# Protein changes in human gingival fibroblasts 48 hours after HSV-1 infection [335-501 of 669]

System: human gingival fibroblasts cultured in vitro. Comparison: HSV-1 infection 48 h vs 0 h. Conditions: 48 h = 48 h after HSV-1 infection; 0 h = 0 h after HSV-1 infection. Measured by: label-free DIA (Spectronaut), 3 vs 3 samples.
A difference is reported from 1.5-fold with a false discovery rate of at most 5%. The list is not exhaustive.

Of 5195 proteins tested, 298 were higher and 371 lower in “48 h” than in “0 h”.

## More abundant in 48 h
SIK3 (Non-specific serine/threonine protein kinase) [H0Y4E8]: 1.8x, 3/3 agree; PRKD2 (Serine/threonine-protein kinase D2) [Q9BZL6]: 1.8x, 3/3 agree; AMPD3 (AMP deaminase 3) [Q01432]: 1.8x, 3/3 agree; POGLUT2 (Protein O-glucosyltransferase 2) [A0A9L9PXM5]: 1.7x, 3/3 agree; SQSTM1 (Sequestosome-1) [Q13501]: 1.7x, 3/3 agree; PHACTR4 (Phosphatase and actin regulator 4) [Q8IZ21]: 1.7x, 3/3 agree; ENDOD1 (Endonuclease domain-containing 1 protein) [O94919]: 1.7x, 3/3 agree; NCEH1 (Neutral cholesterol ester hydrolase 1) [A0A0A0MTJ9]: 1.7x, 3/3 agree; NDUFA7 (NADH dehydrogenase [ubiquinone] 1 alpha subcomplex subunit 7) [O95182]: 1.7x, 3/3 agree.
Q9UEI6 (Polio virus related protein 2, alpha isoform): 1.7x, 3/3 agree; TIMM9 (Mitochondrial import inner membrane translocase subunit Tim9) [Q9Y5J7]: 1.7x, 3/3 agree; PLA2G4A (Cytosolic phospholipase A2) [P47712]: 1.7x, 3/3 agree; GK (Glycerol kinase) [A0A8I5KXY7]: 1.7x, 3/3 agree; HRAS (GTPase HRas) [P01112]: 1.7x, 3/3 agree; DNAJA1 (DnaJ homolog subfamily A member 1) [P31689]: 1.7x, 3/3 agree; GRPEL1 (GrpE protein homolog 1, mitochondrial) [Q9HAV7]: 1.7x, 3/3 agree; A8K610 (cDNA FLJ76619): 1.7x, 3/3 agree; DLST (Dihydrolipoyllysine-residue succinyltransferase component of 2-oxoglutarate dehydrogenase complex, mitochondrial) [P36957]: 1.7x, 3/3 agree.
LMF1 (Lipase maturation factor 1) [Q96S06]: 1.7x, 3/3 agree; SHFL (Shiftless antiviral inhibitor of ribosomal frameshifting protein) [Q9NUL5]: 1.7x, 3/3 agree; LYZ (Lysozyme C) [P61626]: 1.7x, 3/3 agree; FLNC (Filamin-C) [Q14315]: 1.7x, 3/3 agree; LOXL3 (Lysyl oxidase homolog) [B9A025]: 1.7x, 3/3 agree; APOOL (MICOS complex subunit MIC27) [Q6UXV4]: 1.7x, 3/3 agree; A8K0P2 (Inorganic diphosphatase): 1.7x, 3/3 agree; CHMP5 (Charged multivesicular body protein 5) [Q9NZZ3]: 1.7x, 3/3 agree; A8K813 (Prolactin regulatory element-binding protein): 1.7x, 3/3 agree.
PTDSS2 (Phosphatidylserine synthase 2) [Q9BVG9]: 1.7x, 3/3 agree; A8K9T3 (Long-chain-fatty-acid--CoA ligase): 1.7x, 3/3 agree; RAB35 (small monomeric GTPase) [F5H157]: 1.7x, 3/3 agree; PLCL2 (Inactive phospholipase C-like protein 2) [Q9UPR0]: 1.7x, 3/3 agree; A0A384NLA0 (Peptidylprolyl isomerase): 1.7x, 3/3 agree; ACADM (Medium-chain specific acyl-CoA dehydrogenase, mitochondrial) [A0A0S2Z366]: 1.6x, 3/3 agree; RAB9A (Ras-related protein Rab-9A) [P51151]: 1.6x, 3/3 agree; EIF2AK2 (Interferon-induced, double-stranded RNA-activated protein kinase) [A0A7P0TBA9]: 1.6x, 3/3 agree; WDR77 (Methylosome protein WDR77) [Q9BQA1]: 1.6x, 3/3 agree.
A0A8Q3SIA8 (Methyltransferase type 11 domain-containing protein): 1.6x, 3/3 agree; ADPGK (ADP-dependent glucokinase) [Q9BRR6]: 1.6x, 3/3 agree; TPBG (Trophoblast glycoprotein) [Q13641]: 1.6x, 3/3 agree; BAK1 (Bcl-2 homologous antagonist/killer) [A0A0S2Z319]: 1.6x, 3/3 agree; LOXL2 (Lysyl oxidase homolog 2) [Q9Y4K0]: 1.6x, 3/3 agree; TLR3 (Toll-like receptor 3) [O15455]: 1.6x, 3/3 agree; NDUFS3 (NADH dehydrogenase [ubiquinone] iron-sulfur protein 3, mitochondrial) [O75489]: 1.6x, 3/3 agree; SLFN5 (Schlafen family member 5) [Q08AF3]: 1.6x, 3/3 agree; D2HGDH (D-2-hydroxyglutarate dehydrogenase, mitochondrial) [Q8N465]: 1.6x, 3/3 agree.
B2R888 (Monocyte differentiation antigen CD14): 1.6x, 3/3 agree; DTX3L (E3 ubiquitin-protein ligase DTX3L) [Q8TDB6]: 1.6x, 3/3 agree; E7D7X9 (Pyrroline-5-carboxylate reductase): 1.6x, 3/3 agree; HYI (Putative hydroxypyruvate isomerase) [F6UJY1]: 1.6x, 3/3 agree; HEL-S-284 (Aconitate hydratase, mitochondrial) [A0A0K0K1H7]: 1.6x, 3/3 agree; MED12 (Mediator complex subunit 12) [A0A0A0MR79]: 1.6x, 3/3 agree; TMEM205 (Transmembrane protein 205) [K7ELQ9]: 1.6x, 3/3 agree; DERL2 (Derlin-2) [Q9GZP9]: 1.6x, 3/3 agree; KGD4 (Alpha-ketoglutarate dehydrogenase component 4) [P82909]: 1.6x, 3/3 agree.
B2RBH2 (5'-nucleotidase): 1.6x, 3/3 agree; ANXA3 (Annexin A3) [P12429]: 1.6x, 3/3 agree; ABCD1 (ATP-binding cassette sub-family D member 1) [P33897]: 1.6x, 3/3 agree; B2RB90 (Glutamine--fructose-6-phosphate transaminase (isomerizing)): 1.6x, 3/3 agree; BRD2 (Bromodomain-containing protein 2) [A0A0G2JK44]: 1.6x, 3/3 agree; RCN1 (Reticulocalbin-1) [Q15293]: 1.6x, 3/3 agree; B2R6I6 (Stanniocalcin-1): 1.6x, 3/3 agree; PEX14 (Peroxisomal membrane protein PEX14) [O75381]: 1.6x, 3/3 agree; CAMSAP1 (Calmodulin-regulated spectrin-associated protein 1) [Q5T5Y3]: 1.6x, 3/3 agree.
TRIM38 (E3 ubiquitin-protein ligase TRIM38) [O00635]: 1.6x, 3/3 agree; LPCAT1 (Lysophosphatidylcholine acyltransferase 1) [Q8NF37]: 1.6x, 3/3 agree; DNAJC5 (DnaJ homolog subfamily C member 5) [Q9H3Z4]: 1.6x, 3/3 agree; ERP44 (Endoplasmic reticulum protein 44) [A0A8I5KU76]: 1.6x, 3/3 agree; EMILIN1 (EMILIN-1) [Q9Y6C2]: 1.6x, 3/3 agree; HSPA5 (Endoplasmic reticulum chaperone BiP) [P11021]: 1.6x, 3/3 agree; A0A140VJK2 (Glycerol-3-phosphate dehydrogenase): 1.6x, 3/3 agree; UQCRC2 (Cytochrome b-c1 complex subunit 2, mitochondrial) [P22695]: 1.6x, 3/3 agree; CANT1 (Soluble calcium-activated nucleotidase 1) [Q8WVQ1]: 1.6x, 3/3 agree.
PDLIM4 (PDZ and LIM domain protein 4) [P50479]: 1.6x, 3/3 agree; CD47 (Leukocyte surface antigen CD47) [A0A0A1TSG4]: 1.6x, 3/3 agree; SP100 (Nuclear autoantigen Sp-100) [P23497]: 1.6x, 3/3 agree; RANBP6 (Ran-binding protein 6) [O60518]: 1.6x, 3/3 agree; SLC12A7 (Solute carrier family 12 member 7) [A0A0G2JNW7]: 1.6x, 3/3 agree; B4DTY8 (Integrin alpha-1): 1.6x, 3/3 agree; B3KUR3 (Bisphosphoglycerate mutase): 1.6x, 3/3 agree; CD276 (CD276 antigen) [A0A0C4DGH0]: 1.6x, 3/3 agree; NFKB2 (Nuclear factor NF-kappa-B p100 subunit) [Q00653]: 1.6x, 3/3 agree.
CHD8 (DNA helicase) [A0A2R8Y840]: 1.6x, 3/3 agree; A8KA33 (cDNA FLJ76690, highly similar to Homo sapiens neuronal protein isoform a mRNA): 1.6x, 3/3 agree.

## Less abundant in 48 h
A8K6C9 (Insulin-like growth factor II): 1.8x, 3/3 agree; A0A3G1HEF1 (Thyroxine-binding globulin): 1.8x, 3/3 agree; A8KA74 (cDNA FLJ76065): 1.8x, 3/3 agree; B3KNF2 (Stanniocalcin-2): 1.8x, 3/3 agree; HSP90AB2P (Putative heat shock protein HSP 90-beta 2) [Q58FF8]: 1.8x, 3/3 agree; MYCBP2 (RCR-type E3 ubiquitin transferase) [A0A499FJI4]: 1.8x, 3/3 agree; NOC4L (Nucleolar complex protein 4 homolog) [Q9BVI4]: 1.8x, 3/3 agree; AKAP11 (A-kinase anchor protein 11) [Q9UKA4]: 1.8x, 3/3 agree; B4DK28 (Inactive carboxypeptidase-like protein X2): 1.8x, 3/3 agree; IMP4 (IMP U3 small nucleolar ribonucleoprotein 4) [B9A008]: 1.8x, 3/3 agree.
B4DP94 (cDNA FLJ59828, highly similar to Regulator of G-protein signaling 19): 1.8x, 3/3 agree; FDFT1 (Squalene synthase) [P37268]: 1.8x, 3/3 agree; MRPL34 (39S ribosomal protein L34, mitochondrial) [M0R226]: 1.8x, 3/3 agree; ERI1 (3'-5' exoribonuclease 1) [Q8IV48]: 1.8x, 3/3 agree; NSMCE3 (Non-structural maintenance of chromosomes element 3 homolog) [Q96MG7]: 1.7x, 3/3 agree; POP1 (Processing of 1, ribonuclease P/MRP subunit (S. cerevisiae)) [Q96F88]: 1.7x, 3/3 agree; ATP8B2 (Phospholipid-transporting ATPase ID) [P98198]: 1.7x, 3/3 agree; RPS6KA4 (Non-specific serine/threonine protein kinase) [A0A0A6YYC0]: 1.7x, 3/3 agree; A0A1U9X8U3 (WD repeat-containing protein 46): 1.7x, 3/3 agree; P4HA2 (Procollagen-proline 4-dioxygenase) [Q05DA4]: 1.7x, 3/3 agree.
PTPN13 (Tyrosine-protein phosphatase non-receptor type 13) [Q12923]: 1.7x, 3/3 agree; DTD1 (D-aminoacyl-tRNA deacylase) [Q496C9]: 1.7x, 3/3 agree; TAB3 (TAK1-binding protein 3, isoform CRA_c) [F6SS63]: 1.7x, 3/3 agree; YPEL5 (Protein yippee-like 5) [P62699]: 1.7x, 3/3 agree; MYL9 (Myosin regulatory light polypeptide 9) [P24844]: 1.7x, 3/3 agree; DDA1 (DET1- and DDB1-associated protein 1) [Q9BW61]: 1.7x, 3/3 agree; CMC2 (COX assembly mitochondrial protein 2 homolog) [Q9NRP2]: 1.7x, 3/3 agree; MRPL43 (Large ribosomal subunit protein mL43) [B1AL05]: 1.7x, 3/3 agree; CCNDBP1 (Cyclin D1 binding protein 1) [H3BQA6]: 1.7x, 3/3 agree; BMS1 (Ribosome biogenesis protein BMS1 homolog) [Q14692]: 1.7x, 3/3 agree.
B4DN11 (cDNA FLJ54270): 1.7x, 3/3 agree; PHAX (Phosphorylated adapter RNA export protein) [Q9H814]: 1.7x, 3/3 agree; SHOC2 (Leucine-rich repeat protein SHOC-2) [A0A8I5KUD9]: 1.7x, 3/3 agree; DCP1B (Decapping mRNA 1B) [F5GZK9]: 1.7x, 3/3 agree; SPATS2L (SPATS2-like protein) [Q9NUQ6]: 1.7x, 3/3 agree; MRC2 (C-type mannose receptor 2) [Q9UBG0]: 1.7x, 3/3 agree; PRORP (Mitochondrial ribonuclease P catalytic subunit) [O15091]: 1.7x, 3/3 agree; TMSB4X (Thymosin beta-4) [P62328]: 1.7x, 3/3 agree; WDR43 (WD repeat-containing protein 43) [Q15061]: 1.7x, 3/3 agree; NSA2 (NSA2 ribosome biogenesis factor) [A0A0A0MQZ6]: 1.7x, 3/3 agree.
HAUS6 (HAUS augmin like complex subunit 6) [Q5VY60]: 1.7x, 3/3 agree; B4DES6 (Zinc finger protein 512): 1.7x, 3/3 agree; B4E0L0 (Polymerase delta-interacting protein 3): 1.7x, 3/3 agree; GALNT5 (Polypeptide N-acetylgalactosaminyltransferase 5) [Q7Z7M9]: 1.7x, 3/3 agree; MED27 (Mediator of RNA polymerase II transcription subunit 27) [A0A494C0K7]: 1.7x, 3/3 agree; SRP9 (Signal recognition particle 9 kDa protein) [P49458]: 1.7x, 3/3 agree; FEZ2 (Fasciculation and elongation protein zeta 2) [F8W6C0]: 1.7x, 3/3 agree; CBX5 (Chromobox protein homolog 5) [P45973]: 1.7x, 3/3 agree; RND3 (Rho-related GTP-binding protein RhoE) [P61587]: 1.7x, 3/3 agree; C12orf57 (Protein C10) [Q99622]: 1.7x, 3/3 agree.
A0A384MDM4 (Fibrillin-1): 1.7x, 3/3 agree; NIFK (MKI67 FHA domain-interacting nucleolar phosphoprotein) [Q9BYG3]: 1.7x, 3/3 agree; RDH10 (Retinol dehydrogenase 10) [Q8IZV5]: 1.7x, 3/3 agree; UBE2G2 (Ubiquitin-conjugating enzyme E2 G2) [P60604]: 1.7x, 3/3 agree; B2RDG1 (Fatty acyl-CoA reductase): 1.7x, 3/3 agree; UBTF (Upstream binding transcription factor) [A0A994J4N4]: 1.7x, 3/3 agree; B2R7U4 (Heme oxygenase): 1.7x, 3/3 agree; RPL7L1 (Ribosomal protein uL30-like) [Q6DKI1]: 1.7x, 3/3 agree; B7Z8C9 (cDNA FLJ55437, highly similar to Homo sapiens WD repeat domain 42A (WDR42A), mRNA): 1.7x, 3/3 agree; POP4 (Ribonuclease P protein subunit p29) [K7ERD7]: 1.7x, 3/3 agree.
AMFR (E3 ubiquitin-protein ligase AMFR) [Q9UKV5]: 1.7x, 3/3 agree; B2R892 (Creatine kinase): 1.7x, 3/3 agree; O43831 (NFX.1): 1.7x, 3/3 agree; NUCB1 (Nucleobindin-1) [A0A9L9PXH6]: 1.7x, 3/3 agree; Q53FH6 (Ragulator complex protein LAMTOR3): 1.7x, 3/3 agree; A8K6K4 (Interleukin-1 receptor accessory protein): 1.7x, 3/3 agree; JAK1 (Tyrosine-protein kinase) [A0A0A0N0M2]: 1.7x, 3/3 agree; RPS27A (Ubiquitin-ribosomal protein eS31 fusion protein) [P62979]: 1.7x, 3/3 agree; AXL (Tyrosine-protein kinase receptor UFO) [P30530]: 1.7x, 3/3 agree; PLPP3 (Phospholipid phosphatase 3) [O14495]: 1.7x, 3/3 agree.
TGOLN2 (Trans-golgi network protein 2) [A0A5F9UY30]: 1.7x, 3/3 agree; NUDT19 (Acyl-coenzyme A diphosphatase NUDT19) [A8MXV4]: 1.7x, 3/3 agree; NLRP10 (NACHT, LRR and PYD domains-containing protein 10) [Q86W26]: 1.7x, 3/3 agree; UBXN7 (UBX domain-containing protein 7) [O94888]: 1.7x, 3/3 agree; GREM2 (Gremlin-2) [Q9H772]: 1.7x, 3/3 agree; HSBP1 (Heat shock factor-binding protein 1) [A0A8I5KTJ3]: 1.6x, 3/3 agree; A8K2E3 (Leptin receptor): 1.6x, 3/3 agree; B4DS52 (cDNA FLJ56237, highly similar to Homo sapiens thioredoxin domain containing 15 (TXNDC15), mRNA): 1.6x, 3/3 agree; ATP8B1 (Phospholipid-transporting ATPase IC) [O43520]: 1.6x, 3/3 agree; TGFBR3 (Transforming growth factor beta receptor type 3) [A0A0A8KWK3]: 1.6x, 3/3 agree.
FBLN5 (Fibulin-5) [A0A9L9PXD9]: 1.6x, 3/3 agree; KIF4B (Chromosome-associated kinesin KIF4B) [Q2VIQ3]: 1.6x, 3/3 agree; GATC (Glutamyl-tRNA(Gln) amidotransferase subunit C, mitochondrial) [O43716]: 1.6x, 3/3 agree; HMGB3 (High mobility group protein B3) [E7EQU1]: 1.6x, 3/3 agree.